Saccharomyces cerevisiae SIL1 Nucleotide exchange factor SIL1

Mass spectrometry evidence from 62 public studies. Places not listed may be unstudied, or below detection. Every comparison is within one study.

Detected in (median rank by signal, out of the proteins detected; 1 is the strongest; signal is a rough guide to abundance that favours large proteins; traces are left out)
* cultured cells  #1600 of 3600 (52 studies, middle half 1300 to 1900)
* meiotic cells  #1300 of 2600 (1 study)
* colonies  #1600 of 2500 (1 study)

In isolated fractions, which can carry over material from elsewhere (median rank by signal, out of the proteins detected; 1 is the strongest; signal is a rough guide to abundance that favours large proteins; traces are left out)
* cultured cells, ER membranes, Rtn1 immunoisolation  #350 of 1600 (1 study)
* cultured cells, vacuoles  #330 of 1200 (3 studies, 280 to 580)
* cultured cells, nucleus  #890 of 3400 (1 study)

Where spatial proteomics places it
* endoplasmic reticulum  yeast cells

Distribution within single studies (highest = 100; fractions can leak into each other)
* fractions of cultured cells: ER membranes, Rtn1 immunoisolation 100, whole 14, crude membranes 14, carbonate-washed membranes 7
* fractions of cultured cells: 50 kDa filter retentate 100, 100 kDa filter retentate 60, 30 kDa filter retentate 41
* fractions of cultured cells: 6,000 g pellet 100, 3,000 g pellet 95, 1,000 g pellet 69, 12,000 g pellet 42, down to cytosol 1

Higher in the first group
* tunicamycin (4 h) vs untreated [wild-type Saccharomyces cerevisiae cells grown in SCD medium]: 8.8x (n=4)
* tunicamycin (2 h) vs untreated [wild-type Saccharomyces cerevisiae cells grown in SCD medium]: 3.5x (n=4)
* rpn4 deletion vs wild type, both untreated [wild-type Saccharomyces cerevisiae cells grown in SCD medium]: 2.2x (n=4)
* tunicamycin (4 h) vs untreated, in rpn4 deletion cells [wild-type Saccharomyces cerevisiae cells grown in SCD medium]: 3.2x (n=4)
* 42 °C for 30 min then recovery at 25 °C vs 25 °C [soluble fraction of Saccharomyces cerevisiae cultures]: 2x (n=3)
* 42 °C for 60 min vs 25 °C, wild type [Saccharomyces cerevisiae cells]: 1.8x (n=3)
* 42 °C for 60 min vs 25 °C, Hsf1-depleted Msn2/4-deleted cells [Saccharomyces cerevisiae cells]: 2.9x (n=3)
* 37 °C for 60 min vs 25 °C, Hsf1-depleted Msn2/4-deleted cells [Saccharomyces cerevisiae cells]: 5.1x (n=3)
* Hsf1 depletion with Msn2/Msn4 deletion vs wild type, at 37 °C for 60 min [Saccharomyces cerevisiae cells]: 3.2x (n=3)
* 41°C for 4 h vs 25°C, in wild-type [Saccharomyces cerevisiae BY4741 cells grown in YPD]: 1.9x (n=3)
* 8 mM DTT (2 h) vs untreated [whole-cell homogenate of Saccharomyces cerevisiae (strain SSY122) cells grown in SCD medium]: 9x (n=3)
* 2 ug/ml tunicamycin (3 h) vs untreated [whole-cell homogenate of Saccharomyces cerevisiae (strain SSY122) cells grown in SCD medium]: 12x (n=3)
* prior heat shock vs no heat shock, 1 h glucose starvation [haploid Saccharomyces cerevisiae cells grown in SCD medium]: 2.1x (n=4)
* prior heat shock vs no heat shock, 20 h glucose starvation [haploid Saccharomyces cerevisiae cells grown in SCD medium]: 2x (n=4)
* prior heat shock vs no heat shock, 1 h glucose starvation with antimycin A [haploid Saccharomyces cerevisiae cells grown in SCD medium]: 1.9x (n=4)
* prior heat shock vs no heat shock, 20 h glucose starvation with antimycin A [haploid Saccharomyces cerevisiae cells grown in SCD medium]: 2.2x (n=4)

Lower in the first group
* oleate vs glucose as carbon source [whole cells of Saccharomyces cerevisiae strain BY4741]: 1.9x (n=4)